== App (Amyloid-beta precursor protein), Rattus norvegicus ==

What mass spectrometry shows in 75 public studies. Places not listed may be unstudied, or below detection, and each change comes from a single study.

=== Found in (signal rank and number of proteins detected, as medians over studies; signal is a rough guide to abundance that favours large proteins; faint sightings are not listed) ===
• cerebrospinal fluid | no. 78 of 730 (2 studies, 32 to 120)
• cultured neuronal cells | no. 600 of 6300 (1 study)
• visual cortex | no. 430 of 1900 (1 study)
• INS-1 cells | no. 1000 of 5000 (1 study)
• neurointermediate lobe of pituitary | no. 1200 of 7400 (2 studies, 1000 to 1400)
• lateral septum | no. 920 of 3800 (1 study)
• cortical neurons | no. 1000 of 4700 (1 study)
• medial amygdala | no. 1000 of 4500 (1 study)
• NR8383 cells | no. 1200 of 6000 (1 study)
• bone marrow mesenchymal stromal cells | no. 1400 of 7300 (1 study)
• cardiac fibroblasts | no. 890 of 2800 (1 study)
• PC12 cells | no. 1000 of 3700 (2 studies, 950 to 1200)
• urine | no. 760 of 1900 (1 study)
• neocortex | no. 1000 of 3300 (1 study)
• cerebellar white matter | no. 1200 of 4900 (1 study)
• hippocampus | no. 1200 of 4200 (10 studies, middle half 1100 to 1300)
• frontal cortex | no. 1400 of 5800 (2 studies, 1100 to 1800)
• nucleus accumbens | no. 1400 of 5900 (2 studies, 1200 to 1700)
• lung | no. 1400 of 5100 (3 studies, 1300 to 2200)
• brain | no. 1100 of 3200 (9 studies, middle half 910 to 1200)
• cerebral cortex | no. 1200 of 3900 (1 study)
• spinal cord | no. 1500 of 5500 (4 studies, 1500 to 3800)
• bronchoalveolar lavage fluid | no. 690 of 1100 (1 study)
• atrial cardiomyocytes | no. 1400 of 4400 (1 study)
• oligodendrocyte precursor cells | no. 1300 of 3400 (1 study)
• cerebellum molecular layer | no. 1700 of 5100 (1 study)
• right atrium | no. 1900 of 5700 (1 study)
• INS-1 832/13 cells | no. 1400 of 3200 (1 study)
• left atrium | no. 1900 of 5600 (1 study)
• medial prefrontal cortex | no. 1700 of 4500 (1 study)
• glomerulus | no. 2100 of 6200 (1 study)
• cardiomyocytes | no. 1800 of 4000 (3 studies, 1600 to 2100)
• cardiomyocyte-neuron co-culture | no. 1400 of 2500 (1 study)
• Sertoli cells | no. 1900 of 4400 (1 study)
• heart | no. 2300 of 6400 (3 studies, 1000 to 3500)
• kidney | no. 2300 of 6200 (4 studies, 1800 to 3000)
• submandibular gland | no. 2200 of 4700 (1 study)
• trigeminal ganglion | no. 2300 of 4800 (1 study)
• kidney tubules | no. 2700 of 5900 (1 study)
• left ventricle | no. 2700 of 5400 (1 study)
• right ventricle | no. 2800 of 5300 (1 study)
• primitive heart tube | no. 3800 of 7100 (1 study)
• spermatids | no. 2900 of 4200 (1 study)
• R28 cells | no. 2900 of 4200 (1 study)
• INS-1E cells | no. 4900 of 10000 (1 study)
• heart primordium | no. 4700 of 7200 (1 study)

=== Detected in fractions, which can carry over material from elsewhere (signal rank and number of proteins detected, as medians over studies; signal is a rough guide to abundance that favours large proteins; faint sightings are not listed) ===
• cultured neuronal cells, culture medium | no. 27 of 2900 (1 study)
• PC12 cells, culture medium | no. 52 of 1600 (2 studies, 31 to 72)
• NR8383 cells, culture medium | no. 72 of 450 (1 study)
• NR8383 macrophages, culture medium | no. 84 of 540 (1 study)
• C6 cells, culture medium | no. 92 of 630 (1 study)
• L6 myoblasts, membranes | no. 820 of 6200 (1 study)
• cultured neurons, membranes | no. 590 of 2300 (1 study)
• frontal cortex, synaptosomes | no. 1700 of 6700 (1 study)

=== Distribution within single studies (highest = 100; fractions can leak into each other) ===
• right atrium 100, left atrium 95, left ventricle 52, right ventricle 44
• brain 100, lung 47, kidney 23, spleen 14, down to testis 9
• lung 100, kidney 64, testis 24
• fractions of INS-1E cells: membranes 100, whole 40, nucleus 40, cytoplasm 3

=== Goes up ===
• Tbx18 transduction vs GFP transduction, in neonatal rat ventricular myocytes in culture: 1.3x (n=5)
• iE-DAP (24 h) vs untreated, in rat alveolar macrophage NR8383 cells: 1.8x (n=4)
• VAMP7 knockout vs wild type, in secreted proteins in the culture medium of rat PC12 cells: 3.6x (n=3)
• 3D spheroid culture vs 2D monolayer culture, in primary cells from DMBA-induced mammary tumours of female Wistar rats, expanded in culture: 1.5x (n=5)

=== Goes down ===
• thapsigargin 200 nM (4 h) vs untreated, in rat INS-1E insulinoma cells: 3.5x (n=2)
• thapsigargin 200 nM (16 h) vs untreated, in rat INS-1E insulinoma cells: 3.1x (n=2)
• thapsigargin 200 nM (24 h) vs untreated, in rat INS-1E insulinoma cells: 2.9x (n=2)
• iE-DAP with CDX vs iE-DAP alone, in rat alveolar macrophage NR8383 cells: 1.8x (n=4)

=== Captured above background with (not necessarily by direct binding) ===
• UV crosslinking vs no UV, after pacSph labelling, in streptavidin pull-downs of pacSph-labelled sphingolipid-protein complexes from Sgpl1-knockout rat Ins1E cells: 13x (n=4, technical repeats)

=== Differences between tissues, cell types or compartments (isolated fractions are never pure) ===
• synaptic vesicle fraction vs synaptosome fraction, in Rattus norvegicus brain: 2.3x higher (n=3)
• brain vs liver, in Rattus norvegicus: quantified only in brain (n=3)
• cardiac fibroblasts vs cardiomyocytes, in Rattus norvegicus: 2.2x higher (n=3)
• defect callus with scaffold vs contralateral bone, non-diabetic rats, 21 days, in femoral bone tissue of rats: 2x lower (n=4)
• defect callus with scaffold vs contralateral bone, diabetic rats, 21 days, in femoral bone tissue of rats: 1.7x lower (n=4)
• cytoplasm vs total lysate, in Rattus norvegicus INS-1E cells: 15x lower (n=3)
• membrane fraction vs total lysate, in Rattus norvegicus INS-1E cells: 1.9x higher (n=3)
• left atrium vs left ventricle, in heart tissue of rats: 1.8x higher (n=3)
• liver vs brain, in Rattus norvegicus: quantified only in brain (n=8, technical repeats)
• right atrium vs right ventricle, in heart tissue of rats: 2.3x higher (n=3)